## Tudor domain-containing protein 6 (TDRD6), Homo sapiens

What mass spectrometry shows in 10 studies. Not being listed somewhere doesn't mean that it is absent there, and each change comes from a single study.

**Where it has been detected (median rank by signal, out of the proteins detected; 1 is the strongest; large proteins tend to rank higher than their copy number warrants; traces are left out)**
testis  #670 of 3900 (2 studies, 290 to 1000)
oocytes  #1000 of 1900 (1 study)
C1R cells  #1100 of 2200 (1 study)
OECM-1 cells  #2900 of 6700 (1 study)
iPSC-derived cardiomyocytes  #3900 of 6000 (1 study)

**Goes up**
ONECUT2 induction with doxycycline vs uninduced — human NCI-H510 small cell lung cancer cells with doxycycline-inducible ONECUT2 — 2× (n=4)

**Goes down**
A922500 (DGAT1 inhibitor, 72 h) vs untreated — human A375 melanoma cells — 2.8× (n=3)
IMT1 (96 h) vs untreated — cultured human cancer cells — 1.3× (n=5)
day 8 vs day 0 of neuronal induction, 2D culture — human ReNcell neural stem cells differentiated into neurons — 1.5× (n=2)